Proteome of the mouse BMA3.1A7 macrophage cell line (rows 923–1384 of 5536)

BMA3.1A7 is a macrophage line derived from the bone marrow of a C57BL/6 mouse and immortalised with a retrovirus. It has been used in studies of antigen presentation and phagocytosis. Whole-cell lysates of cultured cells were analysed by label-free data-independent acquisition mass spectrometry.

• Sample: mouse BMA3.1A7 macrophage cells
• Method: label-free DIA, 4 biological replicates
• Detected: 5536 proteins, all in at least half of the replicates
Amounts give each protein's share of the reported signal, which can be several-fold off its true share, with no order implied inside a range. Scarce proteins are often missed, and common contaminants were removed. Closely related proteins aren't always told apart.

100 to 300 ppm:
• Acsl3 (Fatty acid CoA ligase Acsl3)
• Atp5pf (ATP synthase peripheral stalk subunit F6, mitochondrial)
• Blvra (Biliverdin reductase A)
• Bysl (Bystin)
• Cdk2 (Cyclin-dependent kinase 2)
• Cept1 (Choline/ethanolaminephosphotransferase 1)
• Cpsf6 (Cleavage and polyadenylation specificity factor subunit 6)
• Cyb5b (Cytochrome b5 type B)
• Dbt (Lipoamide acyltransferase component of branched-chain alpha-keto acid dehydrogenase complex, mitochondrial)
• Ddx17 (Probable ATP-dependent RNA helicase DDX17)
• Dync1h1 (Cytoplasmic dynein 1 heavy chain 1)
• Gatd3 (Glutamine amidotransferase-like class 1 domain-containing protein 3, mitochondrial)
• Ghitm (Growth hormone-inducible transmembrane protein)
• Gtf2f1 (General transcription factor IIF subunit 1)
• Hadha (Trifunctional enzyme subunit alpha, mitochondrial)
• Imp4 (U3 small nucleolar ribonucleoprotein protein IMP4)
• Lsm4 (U6 snRNA-associated Sm-like protein LSm4)
• Map4 (Microtubule-associated protein 4)
• Max (Protein max)
• Mrps34 (Small ribosomal subunit protein mS34)
• Nup93 (Nuclear pore complex protein Nup93)
• Pdap1 (28 kDa heat- and acid-stable phosphoprotein)
• Pdha1 (Pyruvate dehydrogenase E1 component subunit alpha, somatic form, mitochondrial)
• Plpbp (Pyridoxal phosphate homeostasis protein)
• Psmb5 (Proteasome subunit beta type-5)
• Rab1a (Ras-related protein Rab-1A)
• Rhog (Rho-related GTP-binding protein RhoG)
• Rsu1 (Ras suppressor protein 1)
• Sec22b (Vesicle-trafficking protein SEC22b)
• Sh3bgrl (Adapter Sh3bgrl)
• Top2a (DNA topoisomerase 2-alpha)
• Tor1aip1 (Torsin-1A-interacting protein 1)
• Tpm4 (Tropomyosin alpha-4 chain)
• Ttc27 (Tetratricopeptide repeat protein 27)
• Ubap2 (Ubiquitin-associated protein 2)
• Uchl3 (Ubiquitin carboxyl-terminal hydrolase isozyme L3)
• Uqcrc2 (Cytochrome b-c1 complex subunit 2, mitochondrial)
• Vav1 (Proto-oncogene vav)
• Vrk1 (Serine/threonine-protein kinase VRK1)
• Wdr43 (WD repeat-containing protein 43)
• Zcchc8 (Zinc finger CCHC domain-containing protein 8)

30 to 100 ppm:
• Aatf (Protein AATF)
• Abce1 (ATP-binding cassette sub-family E member 1)
• Abhd12 (Lysophosphatidylserine lipase ABHD12)
• Abi1 (Abl interactor 1)
• Acaca (Acetyl-CoA carboxylase 1)
• Acadl (Long-chain specific acyl-CoA dehydrogenase, mitochondrial)
• Acadm (Medium-chain specific acyl-CoA dehydrogenase, mitochondrial)
• Acads (Short-chain specific acyl-CoA dehydrogenase, mitochondrial)
• Acot7 (Cytosolic acyl coenzyme A thioester hydrolase)
• Actl6a (Actin-like protein 6A)
• Ada (Adenosine deaminase)
• Adsl (Adenylosuccinate lyase)
• Agfg1 (Arf-GAP domain and FG repeat-containing protein 1)
• Aip (AH receptor-interacting protein)
• Akap8 (A-kinase anchor protein 8)
• Akr7a2 (Aflatoxin B1 aldehyde reductase member 2)
• Anxa7 (Annexin A7)
• Ap2b1 (AP-2 complex subunit beta)
• Ap2m1 (AP-2 complex subunit mu)
• Apbb1ip (Amyloid beta A4 precursor protein-binding family B member 1-interacting protein)
• Arcn1 (Coatomer subunit delta)
• Arf4 (ADP-ribosylation factor 4)
• Arglu1 (Arginine and glutamate-rich protein 1)
• Arhgap1 (Rho GTPase-activating protein 1)
• Arhgap17 (Rho GTPase-activating protein 17)
• Arl6ip5 (PRA1 family protein 3)
• Arpc5l (Actin-related protein 2/3 complex subunit 5-like protein)
• Ass1 (Argininosuccinate synthase)
• Atf1/Creb1 (Cyclic AMP-dependent transcription factor ATF-1)
• Atp1b3 (Sodium/potassium-transporting ATPase subunit beta-3)
• Atp6v0d1 (V-type proton ATPase subunit d 1)
• Atp6v1c1 (V-type proton ATPase subunit C 1)
• Atp6v1f (V-type proton ATPase subunit F)
• Atp6v1h (V-type proton ATPase subunit H)
• Atxn10 (Ataxin-10)
• Aup1 (Lipid droplet-regulating VLDL assembly factor AUP1)
• Bag6 (Large proline-rich protein BAG6)
• Bax (Apoptosis regulator BAX)
• Bcat1 (Branched-chain-amino-acid aminotransferase, cytosolic)
• Bcat2 (Branched-chain-amino-acid aminotransferase, mitochondrial)
• Bcl2l1 (Bcl-2-like protein 1)
• Bola1 (BolA-like protein 1)
• Bpnt1 (3'(2'),5'-bisphosphate nucleotidase 1)
• Bri3bp (BRI3-binding protein)
• Btf3l4 (Transcription factor BTF3 homolog 4)
• Cbr1 (Carbonyl reductase [NADPH] 1)
• Cbx5 (Chromobox protein homolog 5)
• Ccar1 (Cell division cycle and apoptosis regulator protein 1)
• Ccdc9 (Coiled-coil domain-containing protein 9)
• Cd74 (H-2 class II histocompatibility antigen gamma chain)
• Cdk4 (Cyclin-dependent kinase 4)
• Cebpb (CCAAT/enhancer-binding protein beta)
• Celf2 (CUGBP Elav-like family member 2)
• Chchd3 (MICOS complex subunit Mic19)
• Chmp1a (Charged multivesicular body protein 1a)
• Chmp1b1/Chmp1b2 (Charged multivesicular body protein 1B1)
• Chmp2a (Charged multivesicular body protein 2a)
• Chordc1 (Cysteine and histidine-rich domain-containing protein 1)
• Ckap4 (Cytoskeleton-associated protein 4)
• Cks1b (Cyclin-dependent kinases regulatory subunit 1)
• Clint1 (Clathrin interactor 1)
• Clpp (ATP-dependent Clp protease proteolytic subunit, mitochondrial)
• Cltb (Clathrin light chain B)
• Cluh (Clustered mitochondria protein homolog)
• Cnbp (CCHC-type zinc finger nucleic acid binding protein)
• Cnpy3 (Protein canopy homolog 3)
• Colgalt1 (Procollagen galactosyltransferase 1)
• Comt (Catechol O-methyltransferase)
• Copb1 (Coatomer subunit beta)
• Copb2 (Coatomer subunit beta')
• Copg1 (Coatomer subunit gamma-1)
• Cops3 (COP9 signalosome complex subunit 3)
• Cops4 (COP9 signalosome complex subunit 4)
• Cops8 (COP9 signalosome complex subunit 8)
• Copz1 (Coatomer subunit zeta-1)
• Coro7 (Coronin-7)
• Creg1 (Protein CREG1)
• Crkl (Crk-like protein)
• Csk (Tyrosine-protein kinase CSK)
• Csnk2b (Casein kinase II subunit beta)
• Ctnnbl1 (Beta-catenin-like protein 1)
• Ctnnd1 (Catenin delta-1)
• Ctps1 (CTP synthase 1)
• Ctsc (Dipeptidyl peptidase 1)
• Ctss (Cathepsin S)
• Cyb5a (Cytochrome b5)
• Cyb5r3 (NADH-cytochrome b5 reductase 3)
• Cyc1 (Cytochrome c1, heme protein, mitochondrial)
• Cyfip2/Cyfip1 (Cytoplasmic FMR1-interacting protein 2)
• Dbnl (Drebrin-like protein)
• Dcaf13 (DDB1- and CUL4-associated factor 13)
• Dcps (m7GpppX diphosphatase)
• Dctpp1 (dCTP pyrophosphatase 1)
• Ddb1 (DNA damage-binding protein 1)
• Ddx42 (ATP-dependent RNA helicase DDX42)
• Ddx46 (Probable ATP-dependent RNA helicase DDX46)
• Ddx47 (Probable ATP-dependent RNA helicase DDX47)
• Ddx54 (ATP-dependent RNA helicase DDX54)
• Ddx6 (Probable ATP-dependent RNA helicase DDX6)
• Derl1 (Derlin-1)
• Dhfr (Dihydrofolate reductase)
• Dhrs1 (Dehydrogenase/reductase SDR family member 1)
• Dis3 (Exosome complex exonuclease RRP44)
• Dnajb11 (DnaJ homolog subfamily B member 11)
• Dnajc2 (DnaJ homolog subfamily C member 2)
• Dnajc7 (DnaJ homolog subfamily C member 7)
• Dnajc9 (DnaJ homolog subfamily C member 9)
• Dnm1/Dnm2/Dnm3 (Dynamin-1)
• Dock2 (Dedicator of cytokinesis protein 2)
• Dpp3 (Dipeptidyl peptidase 3)
• Drg1 (Developmentally-regulated GTP-binding protein 1)
• Dync1i2 (Cytoplasmic dynein 1 intermediate chain 2)
• Dynll1 (Dynein light chain 1, cytoplasmic)
• Dynll2 (Dynein light chain 2, cytoplasmic)
• Dynlrb1 (Dynein light chain roadblock-type 1)
• Ecpas (Proteasome adapter and scaffold protein ECM29)
• Eef1e1 (Eukaryotic translation elongation factor 1 epsilon-1)
• Ehd3/Ehd1 (EH domain-containing protein 3)
• Eif3k (Eukaryotic translation initiation factor 3 subunit K)
• Elmo1 (Engulfment and cell motility protein 1)
• Eml4 (Echinoderm microtubule-associated protein-like 4)
• Eny2 (Transcription and mRNA export factor ENY2)
• Fabp5 (Fatty acid-binding protein 5)
• Fads2 (Acyl-CoA 6-desaturase)
• Fam136a (Protein FAM136A)
• Fam162a (Protein FAM162A)
• Fhl3 (Four and a half LIM domains protein 3)
• Fkbp2 (Peptidyl-prolyl cis-trans isomerase FKBP2)
• Fkbp8 (Peptidyl-prolyl cis-trans isomerase FKBP8)
• Frg1 (Protein FRG1)
• Fv4 (Retrovirus-related Env polyprotein from Fv-4 locus)
• Gatad2a (Transcriptional repressor p66 alpha)
• Gatad2b (Transcriptional repressor p66-beta)
• Gclm (Glutamate--cysteine ligase regulatory subunit)
• Gcn1 (Stalled ribosome sensor GCN1)
• Gfpt1 (Glutamine--fructose-6-phosphate aminotransferase [isomerizing] 1)
• Gfus (GDP-L-fucose synthase)
• Glyr1 (Cytokine-like nuclear factor N-PAC)
• Gmip (GEM-interacting protein)
• Gmppb (Mannose-1-phosphate guanylyltransferase catalytic subunit beta)
• Gmps (GMP synthase [glutamine-hydrolyzing])
• Gnai3 (Guanine nucleotide-binding protein G(i) subunit alpha-3)
• Gnl3 (Guanine nucleotide-binding protein-like 3)
• Grb2 (Growth factor receptor-bound protein 2)
• Gstp1 (Glutathione S-transferase P 1)
• Gtf2f2 (General transcription factor IIF subunit 2)
• Gtf2i (General transcription factor II-I)
• Gusb (Beta-glucuronidase)
• H2bc21/H2bc26/H2bu2 (Histone H2B type 2-E)
• Hadh (Hydroxyacyl-coenzyme A dehydrogenase, mitochondrial)
• Hells (Lymphocyte-specific helicase)
• Hk2 (Hexokinase-2)
• Hmgn5 (High mobility group nucleosome-binding domain-containing protein 5)
• Hnrnpul2 (Heterogeneous nuclear ribonucleoprotein U-like protein 2)
• Hsd17b4 (Peroxisomal multifunctional enzyme type 2)
• Hspa14 (Heat shock 70 kDa protein 14)
• Hspbp1 (Hsp70-binding protein 1)
• Hypk (Huntingtin-interacting protein K)
• Ide (Insulin-degrading enzyme)
• Idh3g (Isocitrate dehydrogenase [NAD] subunit gamma 1, mitochondrial)
• Igf2bp3 (Insulin-like growth factor 2 mRNA-binding protein 3)
• Ik (Protein Red)
• Imp3 (U3 small nucleolar ribonucleoprotein protein IMP3)
• Impa1 (Inositol monophosphatase 1)
• Impdh1 (Inosine-5'-monophosphate dehydrogenase 1)
• Ipo4 (Importin-4)
• Ipo9 (Importin-9)
• Irf2bp2 (Interferon regulatory factor 2-binding protein 2)
• Itgam (Integrin alpha-M)
• Itgb1 (Integrin beta-1)
• Itgb2 (Integrin beta-2)
• Ivd (Isovaleryl-CoA dehydrogenase, mitochondrial)
• Kctd12 (BTB/POZ domain-containing protein KCTD12)
• Kif5b (Kinesin-1 heavy chain)
• Kpna2 (Importin subunit alpha-1)
• Kpna3 (Importin subunit alpha-4)
• Lamp2 (Lysosome-associated membrane glycoprotein 2)
• Larp4b (La-related protein 4B)
• Larp7 (La-related protein 7)
• Lcp2 (Lymphocyte cytosolic protein 2)
• Lig1 (DNA ligase 1)
• Lman2 (Vesicular integral-membrane protein VIP36)
• Lpxn (Leupaxin)
• Lrp1 (Prolow-density lipoprotein receptor-related protein 1)
• Lrrfip1 (Leucine-rich repeat flightless-interacting protein 1)
• Lsm3 (U6 snRNA-associated Sm-like protein LSm3)
• Lsm6 (U6 snRNA-associated Sm-like protein LSm6)
• Luc7l (Putative RNA-binding protein Luc7-like 1)
• Lypla1 (Acyl-protein thioesterase 1)
• Lypla2 (Acyl-protein thioesterase 2)
• Mapk1 (Mitogen-activated protein kinase 1)
• Maz (Myc-associated zinc finger protein)
• Memo1 (Protein MEMO1)
• Mfap1a/Mfap1b (Microfibrillar-associated protein 1A)
• Mfge8 (Lactadherin)
• Mki67 (Proliferation marker protein Ki-67)
• Mlec (Malectin)
• Mob1b/Mob1a (MOB kinase activator 1B)
• Mri1 (Methylthioribose-1-phosphate isomerase)
• Mrpl12 (Large ribosomal subunit protein bL12m)
• Mrpl50 (Large ribosomal subunit protein mL50)
• Mrps16 (Small ribosomal subunit protein bS16m)
• Mrps25 (Small ribosomal subunit protein mS25)
• Mrps28 (Small ribosomal subunit protein bS1m)
• Mrps5 (Small ribosomal subunit protein uS5m)
• Msh2 (DNA mismatch repair protein Msh2)
• Mta2 (Metastasis-associated protein MTA2)
• Mtch2 (Mitochondrial carrier homolog 2)
• Mtpn (Myotrophin)
• Mtrex (Exosome RNA helicase MTR4)
• Mtx1 (Metaxin-1)
• Mvd (Diphosphomevalonate decarboxylase)
• Mvp (Major vault protein)
• Mydgf (Myeloid-derived growth factor)
• Naa11/Naa10 (N-alpha-acetyltransferase 11)
• Naa15 (N-alpha-acetyltransferase 15, NatA auxiliary subunit)
• Naa25 (N-alpha-acetyltransferase 25, NatB auxiliary subunit)
• Naa50 (N-alpha-acetyltransferase 50)
• Nans (N-acetylneuraminate-9-phosphate synthase)
• Napa (Alpha-soluble NSF attachment protein)
• Ncbp1 (Nuclear cap-binding protein subunit 1)
• Ncln (BOS complex subunit NCLN)
• Ncstn (Nicastrin)
• Ndufa2 (NADH dehydrogenase [ubiquinone] 1 alpha subcomplex subunit 2)
• Ndufa7 (NADH dehydrogenase [ubiquinone] 1 alpha subcomplex subunit 7)
• Ndufb11 (NADH dehydrogenase [ubiquinone] 1 beta subcomplex subunit 11, mitochondrial)
• Ndufb8 (NADH dehydrogenase [ubiquinone] 1 beta subcomplex subunit 8, mitochondrial)
• Ndufc2 (NADH dehydrogenase [ubiquinone] 1 subunit C2)
• Ndufs1 (NADH-ubiquinone oxidoreductase 75 kDa subunit, mitochondrial)
• Ndufs3 (NADH dehydrogenase [ubiquinone] iron-sulfur protein 3, mitochondrial)
• Nes (Nestin)
• Nhp2 (H/ACA ribonucleoprotein complex subunit 2)
• Nmral1 (NmrA-like family domain-containing protein 1)
• Nob1 (RNA-binding protein NOB1)
• Nop10 (H/ACA ribonucleoprotein complex subunit 3)
• Nop14 (Nucleolar protein 14)
• Nptn (Neuroplastin)
• Nsa2 (Ribosome biogenesis protein NSA2 homolog)
• Nsf (Vesicle-fusing ATPase)
• Nt5c (5'(3')-deoxyribonucleotidase, cytosolic type)
• Nt5c2 (Cytosolic purine 5'-nucleotidase)
• Nudcd3 (NudC domain-containing protein 3)
• Nudt5 (ADP-sugar pyrophosphatase)
• Numa1 (Nuclear mitotic apparatus protein 1)
• Nup155 (Nuclear pore complex protein Nup155)
• Nup214 (Nuclear pore complex protein Nup214)
• Nup50 (Nuclear pore complex protein Nup50)
• Nup98 (Nuclear pore complex protein Nup98-Nup96)
• Nxf1 (Nuclear RNA export factor 1)
• Ociad1 (OCIA domain-containing protein 1)
• Oxsr1 (Serine/threonine-protein kinase OSR1)
• P2rx7 (P2X purinoceptor 7)
• Pabpn1 (Polyadenylate-binding protein 2)
• Pacsin2 (Protein kinase C and casein kinase substrate in neurons protein 2)
• Paip2 (Polyadenylate-binding protein-interacting protein 2)
• Pdcd11 (Protein RRP5 homolog)
• Pdcd6 (Programmed cell death protein 6)
• Pds5a (Sister chromatid cohesion protein PDS5 homolog A)
• Pdxk (Pyridoxal kinase)
• Pepd (Xaa-Pro dipeptidase)
• Pfdn6 (Prefoldin subunit 6)
• Pfkl (ATP-dependent 6-phosphofructokinase, liver type)
• Pgam5 (Serine/threonine-protein phosphatase PGAM5, mitochondrial)
• Pin4 (Peptidyl-prolyl cis-trans isomerase NIMA-interacting 4)
• Pip4k2a (Phosphatidylinositol 5-phosphate 4-kinase type-2 alpha)
• Pitpna (Phosphatidylinositol transfer protein alpha isoform)
• Pitrm1 (Presequence protease, mitochondrial)
• Plcg2 (1-phosphatidylinositol 4,5-bisphosphate phosphodiesterase gamma-2)
• Pld4 (5'-3' exonuclease PLD4)
• Pmm2 (Phosphomannomutase 2)
• Pnn (Pinin)
• Pnp (Purine nucleoside phosphorylase)
• Poglut2 (Protein O-glucosyltransferase 2)
• Pole3 (DNA polymerase epsilon subunit 3)
• Polr2c (DNA-directed RNA polymerase II subunit RPB3)
• Ppan (Suppressor of SWI4 1 homolog)
• Ppie (Peptidyl-prolyl cis-trans isomerase E)
• Ppil1 (Peptidyl-prolyl cis-trans isomerase-like 1)
• Ppp1r7 (Protein phosphatase 1 regulatory subunit 7)
• Prdx4 (Peroxiredoxin-4)
• Prkar1a (cAMP-dependent protein kinase type I-alpha regulatory subunit)
• Prmt1 (Protein arginine N-methyltransferase 1)
• Prpf3 (U4/U6 small nuclear ribonucleoprotein Prp3)
• Prpf40a (Pre-mRNA-processing factor 40 homolog A)
• Prpf6 (Pre-mRNA-processing factor 6)
• Prps1 (Ribose-phosphate pyrophosphokinase 1)
• Prps2/Prps1 (Ribose-phosphate pyrophosphokinase 2)
• Prpsap2 (Phosphoribosyl pyrophosphate synthase-associated protein 2)
• Prrc2a (Protein PRRC2A)
• Psma3 (Proteasome subunit alpha type-3)
• Psmd12 (26S proteasome non-ATPase regulatory subunit 12)
• Psmd14 (26S proteasome non-ATPase regulatory subunit 14)
• Psmd4 (26S proteasome non-ATPase regulatory subunit 4)
• Psmd5 (26S proteasome non-ATPase regulatory subunit 5)
• Psmd9 (26S proteasome non-ATPase regulatory subunit 9)
• Psmg1 (Proteasome assembly chaperone 1)
• Ptpn1 (Tyrosine-protein phosphatase non-receptor type 1)
• Puf60 (Poly(U)-binding-splicing factor PUF60)
• Pwp2 (Periodic tryptophan protein 2 homolog)
• Pygb (Glycogen phosphorylase, brain form)
• Rab10 (Ras-related protein Rab-10)
• Rab18 (Ras-related protein Rab-18)
• Rab21 (Ras-related protein Rab-21)
• Rab32 (Ras-related protein Rab-32)
• Rab3gap2 (Rab3 GTPase-activating protein non-catalytic subunit)
• Rab8a (Ras-related protein Rab-8A)
• Rab8b (Ras-related protein Rab-8B)
• Rad23a (UV excision repair protein RAD23 homolog A)
• Ranbp3 (Ran-binding protein 3)
• Rangap1 (Ran GTPase-activating protein 1)
• Raver1 (Ribonucleoprotein PTB-binding 1)
• Rbpj (Recombining binding protein suppressor of hairless)
• Rcsd1 (CapZ-interacting protein)
• Rdh11 (Retinol dehydrogenase 11)
• Rexo2 (Oligoribonuclease, mitochondrial)
• Rfc3 (Replication factor C subunit 3)
• Riox2 (Ribosomal oxygenase 2)
• Rnmt (mRNA cap guanine-N(7) methyltransferase)
• Rpa3 (Replication protein A 14 kDa subunit)
• Rpf2 (Ribosome production factor 2 homolog)
• Rpl7l1 (Large ribosomal subunit protein uL30-like 1)
• Rrp1 (Ribosomal RNA processing protein 1 homolog A)
• Rsl24d1 (Probable ribosome biogenesis protein RLP24)
• Safb2 (Scaffold attachment factor B2)
• Sash3 (SAM and SH3 domain-containing protein 3)
• Scamp3 (Secretory carrier-associated membrane protein 3)
• Scarb1 (Scavenger receptor class B member 1)
• Scp2 (Sterol carrier protein 2)
• Sdad1 (Protein SDA1 homolog)
• Sdcbp (Syntenin-1)
• Sdf2l1 (Stromal cell-derived factor 2-like protein 1)
• Sec11c (Signal peptidase complex catalytic subunit SEC11C)
• Sec13 (Protein SEC13 homolog)
• Sec23b (Protein transport protein Sec23B)
• Sec31a (Protein transport protein Sec31A)
• Sec61a1/Sec61a2 (Protein transport protein Sec61 subunit alpha isoform 1)
• Septin9 (Septin-9)
• Serpinb6 (Serpin B6)
• Sf3a2 (Splicing factor 3A subunit 2)
• Sf3b4 (Splicing factor 3B subunit 4)
• Sgta (Small glutamine-rich tetratricopeptide repeat-containing protein alpha)
• Slc25a11 (Mitochondrial 2-oxoglutarate/malate carrier protein)
• Slc25a24 (Mitochondrial adenyl nucleotide antiporter SLC25A24)
• Slc2a1 (Solute carrier family 2, facilitated glucose transporter member 1)
• Slirp (SRA stem-loop-interacting RNA-binding protein, mitochondrial)
• Slx9 (Ribosome biogenesis protein SLX9 homolog)
• Smarca1/Smarca5 (SWI/SNF-related matrix-associated actin-dependent regulator of chromatin subfamily A member 1)
• Smarcc1 (SWI/SNF complex subunit SMARCC1)
• Smc1a (Structural maintenance of chromosomes protein 1A)
• Smc2 (Structural maintenance of chromosomes protein 2)
• Smc3 (Structural maintenance of chromosomes protein 3)
• Smc4 (Structural maintenance of chromosomes protein 4)
• Smchd1 (Structural maintenance of chromosomes flexible hinge domain-containing protein 1)
• Smn1 (Survival motor neuron protein)
• Sms (Spermine synthase)
• Snrpf (Small nuclear ribonucleoprotein F)
• Snx1 (Sorting nexin-1)
• Snx6 (Sorting nexin-6)
• Soat1 (Sterol O-acyltransferase 1)
• Sqstm1 (Sequestosome-1)
• Sri (Sorcin)
• Srp68 (Signal recognition particle subunit SRP68)
• Srp9 (Signal recognition particle 9 kDa protein)
• Srrm1 (Serine/arginine repetitive matrix protein 1)
• Ssr3 (Translocon-associated protein subunit gamma)
• Ssrp1 (FACT complex subunit SSRP1)
• Stk4 (Serine/threonine-protein kinase 4)
• Stoml2 (Stomatin-like protein 2, mitochondrial)
• Sucla2 (Succinate--CoA ligase [ADP-forming] subunit beta, mitochondrial)
• Suclg2 (Succinate--CoA ligase [GDP-forming] subunit beta, mitochondrial)
• Sugt1 (Protein SGT1 homolog)
• Supt5h (Transcription elongation factor SPT5)
• Surf4 (Surfeit locus protein 4)
• Surf6 (Surfeit locus protein 6)
• Tbcb (Tubulin-folding cofactor B)
• Tbl3 (Transducin beta-like protein 3)
• Tes (Testin)
• Tfam (Transcription factor A, mitochondrial)
• Thumpd1 (THUMP domain-containing protein 1)
• Tial1 (Nucleolysin TIAR)
• Timm44 (Mitochondrial import inner membrane translocase subunit TIM44)
• Tmem33 (Transmembrane protein 33)
• Tmod3 (Tropomodulin-3)
• Tnfaip8l2 (Tumor necrosis factor alpha-induced protein 8-like protein 2)
• Tpr (Nucleoprotein TPR)
• Ttc1 (Tetratricopeptide repeat protein 1)
• Twf2 (Twinfilin-2)
• Txndc12 (Thioredoxin domain-containing protein 12)
• U2surp (U2 snRNP-associated SURP motif-containing protein)
• Ubap2l (Ubiquitin-associated protein 2-like)
• Ube2d3 (Ubiquitin-conjugating enzyme E2 D3)
• Ube2k (Ubiquitin-conjugating enzyme E2 K)
• Ube2q1 (Ubiquitin-conjugating enzyme E2 Q1)
• Ubqln2 (Ubiquilin-2)
• Ubtf (Nucleolar transcription factor 1)
• Ubxn1 (UBX domain-containing protein 1)
• Ufd1 (Ubiquitin recognition factor in ER-associated degradation protein 1)
• Ufm1 (Ubiquitin-fold modifier 1)
• Uggt1 (UDP-glucose:glycoprotein glucosyltransferase 1)
• Ugt1a9/Ugt1a1/Ugt1a6/… (UDP-glucuronosyltransferase 1A9)
• Uhrf1 (E3 ubiquitin-protein ligase UHRF1)
• Umps (Uridine 5'-monophosphate synthase)
• Uqcrq (Cytochrome b-c1 complex subunit 8)
• Usp7 (Ubiquitin carboxyl-terminal hydrolase 7)
• Utp14a (U3 small nucleolar RNA-associated protein 14 homolog A)
• Utp3 (Something about silencing protein 10)
• Vcl (Vinculin)
• Vma22 (Vacuolar ATPase assembly protein VMA22)
• Vps4b (Vacuolar protein sorting-associated protein 4B)
• Wasf2 (Actin-binding protein WASF2)
• Wbp11 (WW domain-binding protein 11)
• Wdr12 (Ribosome biogenesis protein WDR12)
• Wdr18 (WD repeat-containing protein 18)
• Wdr46 (WD repeat-containing protein 46)
• Xpnpep1 (Xaa-Pro aminopeptidase 1)
• Xrn2 (5'-3' exoribonuclease 2)
• Zc3h15 (Zinc finger CCCH domain-containing protein 15)
• Zc3hav1 (Zinc finger CCCH-type antiviral protein 1)
• Znf326 (DBIRD complex subunit ZNF326)
• Znf622 (Cytoplasmic 60S subunit biogenesis factor ZNF622)
• Zpr1 (Zinc finger protein ZPR1)